Title: Homo sapiens Sorbin and SH3 domain-containing protein 1 (SORBS1) [Q9BX66] (entries 1 to 247 of 494)

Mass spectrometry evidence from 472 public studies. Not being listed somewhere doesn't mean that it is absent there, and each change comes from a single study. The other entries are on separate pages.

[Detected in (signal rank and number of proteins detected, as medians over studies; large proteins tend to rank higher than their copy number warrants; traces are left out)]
colon submucosa/wall; rank 140 of 3000 (1 study)
left atrial appendage; rank 120 of 2200 (1 study)
lymph node perfusate; rank 100 of 1500 (1 study)
urinary bladder; rank 200 of 4600 (1 study)
infrarenal aorta; rank 150 of 2300 (1 study)
umbilical artery; rank 69 of 500 (1 study)
femoral artery; rank 190 of 3600 (1 study)
thoracic aorta; rank 300 of 6800 (1 study)
prostate; rank 200 of 2500 (5 studies, 130 to 3600)
carotid atherosclerotic plaque; rank 220 of 3000 (2 studies, 71 to 360)
interventricular septum; rank 300 of 5400 (1 study)
tumor; rank 320 of 6200 (1 study)
synovial membrane; rank 340 of 7000 (1 study)
subcutaneous adipose tissue; rank 240 of 3100 (4 studies, 180 to 390)
fibroblastic foci; rank 230 of 2700 (1 study)
spleen; rank 270 of 3200 (1 study)
outer foreskin; rank 120 of 600 (1 study)
motor cortex; rank 270 of 3000 (1 study)
left ventricle; rank 350 of 5000 (5 studies, 210 to 400)
mitral valve; rank 270 of 3000 (1 study)
iris; rank 280 of 2800 (1 study)
right atrium; rank 400 of 5200 (2 studies, 280 to 520)
left atrium; rank 410 of 5300 (1 study)
heart left ventricle; rank 320 of 3100 (5 studies, 170 to 410)
visceral adipose tissue; rank 280 of 2300 (3 studies, 160 to 340)
coronary artery; rank 180 of 880 (1 study)
uterosacral ligament; rank 190 of 870 (1 study)
heart; rank 310 of 2400 (6 studies, 250 to 630)
carotid artery; rank 320 of 2200 (1 study)
nasal mucosa; rank 440 of 4000 (1 study)
inner foreskin; rank 180 of 580 (1 study)
trigeminal ganglion; rank 370 of 2300 (1 study)
kidney tubulointerstitium; rank 640 of 6800 (1 study)
pancreatic neuroendocrine neoplasm; rank 670 of 7000 (1 study)
colon; rank 540 of 4400 (7 studies, 220 to 760)
arterial media; rank 210 of 670 (1 study)
mammary gland; rank 260 of 950 (1 study)
left ventricle myocardium; rank 440 of 2700 (3 studies, 440 to 1900)
Huh7 xenograft tumor (Homo sapiens with Mus musculus); rank 600 of 4400 (1 study)
myocardium; rank 480 of 2800 (1 study)
muscle-tendon tissue; rank 500 of 3000 (1 study)
seminal vesicle; rank 390 of 1800 (1 study)
sural nerve; rank 320 of 920 (1 study)
olfactory mucosa; rank 600 of 3300 (1 study)
liver spheroids; rank 820 of 5900 (1 study)
kidney tubules; rank 780 of 5000 (1 study)
right atrial appendage; rank 710 of 3900 (1 study)
prefrontal cortex; rank 830 of 5100 (2 studies, 620 to 1000)
hippocampus; rank 760 of 4200 (3 studies, 760 to 2500)
white matter; rank 850 of 5200 (2 studies, 830 to 880)
esophagus; rank 850 of 4600 (4 studies, 260 to 1700)
glioblastoma tumor; rank 720 of 3100 (1 study)
pancreatic stroma; rank 580 of 2000 (1 study)
colon mucosa; rank 800 of 3700 (4 studies, 240 to 1300)
pancreatic tumor stroma; rank 580 of 1900 (1 study)
UPMM3 cells; rank 760 of 3200 (1 study)
appendix; rank 600 of 2000 (1 study)
testis; rank 850 of 3900 (2 studies, 700 to 990)
placental villi; rank 790 of 3200 (1 study)
iPSC-derived astrocytes; rank 1100 of 6100 (2 studies, 1000 to 1200)
MEL202 R625G-DEG cells; rank 1300 of 7900 (1 study)
placental villi (Homo sapiens with Zika virus); rank 830 of 3200 (1 study)
pancreatic tumor; rank 1000 of 5100 (4 studies, 660 to 1100)
breast; rank 750 of 2600 (5 studies, 210 to 2700)
soleus muscle; rank 1000 of 4700 (2 studies, 960 to 1100)
UPMM2 cells; rank 810 of 3000 (1 study)
ReN-derived astrocytes; rank 730 of 2300 (1 study)
kidney; rank 1000 of 4200 (4 studies, 480 to 1300)
naive pluripotent stem cells; rank 1000 of 4300 (1 study)
kidney cortex; rank 1100 of 4600 (2 studies, 820 to 1300)
adrenal gland; rank 1300 of 6300 (3 studies, 780 to 1900)
vestibular schwannoma; rank 370 of 530 (1 study)
lung; rank 910 of 3100 (9 studies, middle half 750 to 1200)
chorionic villus; rank 440 of 680 (1 study)
dorsolateral prefrontal cortex; rank 900 of 2800 (1 study)
midbrain organoids; rank 1400 of 6300 (1 study)
brain; rank 1200 of 4700 (5 studies, 760 to 1400)
duodenum; rank 650 of 1300 (2 studies, 460 to 850)
adipocytes; rank 1100 of 3700 (2 studies, 440 to 1800)
glioblastoma cells; rank 1500 of 6400 (5 studies, 400 to 2100)
glomeruli; rank 1200 of 4000 (2 studies, 1100 to 1200)
cerebral cortex; rank 1400 of 5500 (5 studies, 920 to 2900)
high-grade glioma; rank 1100 of 3500 (2 studies, 430 to 1800)
adrenal medulla; rank 940 of 2400 (1 study)
SW480 and SW620 cells; rank 1200 of 3700 (1 study)
occipital cortex; rank 1200 of 3800 (1 study)
metastatic pancreatic ductal adenocarcinoma tumor; rank 1600 of 7000 (1 study)
craniopharyngioma; rank 1200 of 3600 (1 study)
skin; rank 1200 of 3600 (8 studies, middle half 580 to 1500)
skeletal muscle fibers; rank 990 of 2400 (4 studies, 590 to 2100)
aortic valve; rank 1300 of 3800 (1 study)
SW480 cells; rank 1700 of 6700 (8 studies, middle half 1200 to 2300)
VL-17A cells; rank 1600 of 6100 (1 study)
hippocampal graft (Homo sapiens with Mus musculus); rank 1800 of 7600 (1 study)
temporal cortex; rank 1400 of 4800 (2 studies, 1400 to 1500)
skeletal muscle; rank 1100 of 2700 (11 studies, middle half 930 to 1300)
liver; rank 1500 of 4800 (18 studies, middle half 1200 to 2100)
meninges; rank 1100 of 2800 (2 studies, 780 to 1400)
colorectal tumor; rank 1300 of 4000 (5 studies, 620 to 2300)
ileum; rank 1300 of 3500 (1 study)
gastric tumor stroma; rank 850 of 1500 (1 study)
cerebellum; rank 1300 of 3500 (4 studies, 970 to 1800)
mural thrombus; rank 910 of 1700 (1 study)
exocrine pancreas; rank 1700 of 5800 (2 studies, 330 to 3000)
frontal cortex; rank 1400 of 3900 (4 studies, 1000 to 2300)
medulla oblongata; rank 1200 of 2900 (1 study)
type 2 skeletal muscle fibers; rank 960 of 1900 (1 study)
breast tumor; rank 1600 of 4900 (3 studies, 980 to 3400)
lentoid bodies; rank 2100 of 8700 (1 study)
parietal cortex; rank 1400 of 3700 (1 study)
olfactory bulb; rank 1300 of 3000 (2 studies, 840 to 1700)
glomerulus; rank 1200 of 2900 (2 studies, 620 to 1900)
iPSC-derived astrocytes (Homo sapiens with JC polyomavirus); rank 2000 of 7600 (1 study)
pheochromocytoma cells; rank 1400 of 3600 (1 study)
liver metastasis; rank 1900 of 7000 (1 study)
meningioma; rank 930 of 1600 (2 studies, 380 to 1500)
cartilage chondrocytes; rank 1300 of 3100 (1 study)
medulloblastoma tumor; rank 2200 of 8300 (1 study)
NALM-6 cells; rank 2100 of 8100 (1 study)
medulloblastoma; rank 2100 of 7700 (2 studies)
middle temporal gyrus; rank 1400 of 3200 (1 study)
primary hepatocytes; rank 1800 of 5400 (2 studies, 1600 to 1900)
sensorimotor cortex; rank 1400 of 3200 (1 study)
anus; rank 1200 of 2600 (1 study)
premotor cortex; rank 1500 of 3700 (1 study)
bile duct; rank 1700 of 4600 (1 study)
intestine; rank 1200 of 2400 (2 studies, 1000 to 1400)
CA1 region of hippocampus; rank 1800 of 5300 (1 study)
paraganglioma; rank 1500 of 3500 (1 study)
temporal lobe; rank 1600 of 3800 (1 study)
type 1 skeletal muscle fibers; rank 1100 of 1900 (1 study)
iPSC-derived neuronal cells; rank 2200 of 7600 (1 study)
hepatocytes; rank 1700 of 4100 (7 studies, 1300 to 2600)
exocrine pancreas parenchyma; rank 1300 of 2500 (1 study)
trophectoderm-like cells; rank 2400 of 8600 (1 study)
coronary artery smooth muscle cells; rank 1600 of 3800 (1 study)
iPSC-derived cardioids; rank 1800 of 4600 (1 study)
embryoid bodies; rank 2300 of 7200 (1 study)
dentate gyrus; rank 1900 of 4900 (1 study)
cultured adipocytes; rank 2100 of 6000 (1 study)
skull bone marrow; rank 1800 of 4300 (1 study)
KM12 cells; rank 2300 of 6700 (1 study)
astrocytes; rank 2100 of 5600 (1 study)
metastatic tumor; rank 1300 of 2100 (1 study)
iPSC-derived neural cells; rank 2600 of 8300 (1 study)
COR-L24 cells; rank 2700 of 8500 (1 study)
iPSC-derived neurons; rank 2600 of 8100 (3 studies, 1700 to 3800)
colorectal cancer organoids; rank 2300 of 6300 (2 studies, 1300 to 3400)
renal proximal tubular epithelial cells; rank 2600 of 7500 (1 study)
renal proximal tubular epithelial cells (Homo sapiens with BK polyomavirus); rank 2600 of 7500 (1 study)
anterior lens capsule; rank 2200 of 5500 (1 study)
articular chondrocytes; rank 2600 of 7200 (1 study)
substantia nigra; rank 2200 of 5000 (2 studies, 2100 to 2200)
MDA-MB-468 cells; rank 2900 of 8800 (2 studies, 2500 to 3200)
occipital artery; rank 2000 of 4200 (1 study)
frontal lobe; rank 1700 of 2900 (1 study)
pancreas; rank 2300 of 5400 (4 studies, 1300 to 2800)
Burkitt lymphoma tumor; rank 2200 of 4900 (1 study)
lung tumor; rank 2400 of 5700 (4 studies, 1700 to 3200)
Caco-2 cells (Homo sapiens with Severe acute respiratory syndrome coronavirus 2); rank 2300 of 5100 (4 studies, 1500 to 3600)
melanoma; rank 2500 of 6100 (2 studies, 2100 to 2800)
induced neurons; rank 2800 of 7600 (3 studies, 2700 to 3700)
perirhinal cortex; rank 2300 of 4900 (1 study)
Capan-2 cells; rank 1600 of 2400 (1 study)
Purkinje cells; rank 1900 of 3400 (1 study)
UPMD2 cells; rank 1900 of 3200 (1 study)
temporal artery; rank 2200 of 4200 (1 study)
iPSC-derived cardiomyocytes; rank 2700 of 6300 (4 studies, 770 to 4200)
epithelium overlying fibroblastic foci; rank 1700 of 2500 (1 study)
diffuse intrinsic pontine glioma cells; rank 2200 of 4100 (1 study)
colorectal adenoma; rank 2500 of 5200 (2 studies, 2400 to 2600)
HEK293 Flp-In cells; rank 3200 of 8400 (1 study)
Huh7 cells (Homo sapiens with SARS coronavirus); rank 2800 of 6500 (1 study)
cortical organoids; rank 2500 of 4900 (3 studies, 1500 to 2700)
right ventricle myocardium; rank 1800 of 2600 (1 study)
differentiated neural progenitor cells; rank 2800 of 5900 (1 study)
GSC456 glioblastoma stem cells; rank 3000 of 7000 (1 study)
hCMEC/D3 cells; rank 2700 of 5500 (2 studies, 1200 to 4200)
ovarian tumor; rank 3100 of 7300 (3 studies, 2700 to 3200)
Hep3B2.1-7 cells; rank 3000 of 6600 (1 study)
pancreatic islets; rank 2700 of 5200 (2 studies, 2000 to 3300)
Caco-2 cells; rank 2700 of 5200 (5 studies, 1500 to 3700)
astrocytes (Homo sapiens with Severe acute respiratory syndrome coronavirus 2); rank 2800 of 5600 (1 study)
OMM2.5 cells; rank 2200 of 3400 (1 study)
hepatocyte spheroids; rank 2100 of 3200 (3 studies, 2000 to 2200)
astrocytes (Homo sapiens with Human immunodeficiency virus 1 with Severe acute respiratory syndrome coronavirus 2); rank 2800 of 5600 (1 study)
skin tumor; rank 3000 of 6500 (1 study)
entorhinal cortex; rank 2700 of 4800 (1 study)
transplanted colon organoids; rank 3200 of 6700 (1 study)
KCNR cells; rank 3600 of 8700 (1 study)
HepG2 cells; rank 3300 of 7000 (16 studies, middle half 2200 to 3900)
iPSC-derived endothelial cells; rank 3200 of 6700 (1 study)
KURAMOCHI cells; rank 2800 of 5100 (1 study)
LGG275 astrocytoma cells; rank 2900 of 5300 (1 study)
cardiac organoids; rank 2800 of 5100 (2 studies, 2300 to 3300)
K029A cells; rank 3300 of 6600 (1 study)
blastocyst; rank 3100 of 5800 (1 study)
SW620 cells; rank 3600 of 7900 (1 study)
jejunal mucosa; rank 3300 of 6400 (1 study)
A375 cells; rank 3400 of 6500 (2 studies, 3200 to 3500)
Flp-In T-REx 293 cells; rank 3800 of 8300 (1 study)
cerebral organoids; rank 3400 of 6800 (5 studies, 1700 to 3700)
U2OS cells; rank 3900 of 8300 (4 studies, 3000 to 7000)
SEM cells; rank 3800 of 8100 (1 study)
Huh7 cells; rank 3800 of 7800 (6 studies, 430 to 5200)
SH-SY5Y cells; rank 4100 of 9000 (2 studies, 3700 to 4500)
embryonic stem cells; rank 3900 of 8100 (4 studies, 3400 to 4400)
prostate cancer cells; rank 4300 of 9600 (1 study)
TT cells; rank 3900 of 8100 (1 study)
Huh7 cells (Homo sapiens with MERS coronavirus); rank 3600 of 6900 (1 study)
colon goblet cells; rank 3600 of 6800 (1 study)
colon organoids; rank 3800 of 7500 (1 study)
ovarian carcinoma; rank 2900 of 4400 (1 study)
patient-derived glioblastoma cells; rank 2800 of 4100 (1 study)
SNU-423 cells; rank 3600 of 6600 (1 study)
choroid plexus organoids; rank 3500 of 6300 (1 study)
osteosarcoma cells; rank 3700 of 7100 (1 study)
HPAC cells; rank 3500 of 6100 (1 study)
GP2d cells; rank 3600 of 6200 (1 study)
pelvis bone marrow; rank 3400 of 5500 (1 study)
PANC-1 cells; rank 4100 of 7800 (3 studies, 2100 to 5200)
DLD-1 cells; rank 3300 of 5000 (2 studies, 2300 to 4400)
low-grade serous ovarian carcinoma cell lines; rank 3500 of 5500 (1 study)
neurons; rank 3600 of 5800 (1 study)
double-positive cells; rank 3600 of 5800 (1 study)
stem cell-derived islets; rank 3200 of 4700 (1 study)
patient-derived tumoroids; rank 3900 of 6600 (1 study)
MD55A3 cells; rank 4200 of 7700 (1 study)
K562 cells; rank 4000 of 7100 (10 studies, middle half 3600 to 4200)
iPSC-derived dopaminergic neurons; rank 4500 of 8800 (1 study)
MAST109 cells; rank 4500 of 8700 (1 study)
HEK293 cells; rank 4400 of 8200 (7 studies, 3800 to 5800)
induced pluripotent stem cells; rank 4300 of 7800 (12 studies, middle half 3500 to 4800)
SW1463 cells; rank 4600 of 8600 (1 study)
iPSC-derived retinal pigment epithelium; rank 4400 of 7600 (1 study)
NCI-H660 cells; rank 4900 of 9500 (1 study)
neural stem cells; rank 4600 of 8400 (2 studies, 4500 to 4800)
HFFF-TERT fibroblasts (Homo sapiens with Human betaherpesvirus 5); rank 4300 of 7000 (2 studies, 4200 to 4300)
LNCaP AI cells; rank 4200 of 6700 (1 study)
ovarian clear cell carcinoma cells; rank 4000 of 6100 (1 study)
Merkel cell carcinoma xenograft tumor (Homo sapiens with Mus musculus); rank 5300 of 11000 (1 study)
neural progenitor cells; rank 4000 of 5700 (1 study)
dermal fibroblasts; rank 4000 of 5700 (1 study)
fibroblasts (Homo sapiens with human cytomegalovirus); rank 4300 of 6600 (1 study)
HCT116 cells; rank 4900 of 8400 (2 studies, 2300 to 7400)
KYSE-270 cells; rank 4800 of 8300 (1 study)
LS180 cells; rank 5600 of 11000 (1 study)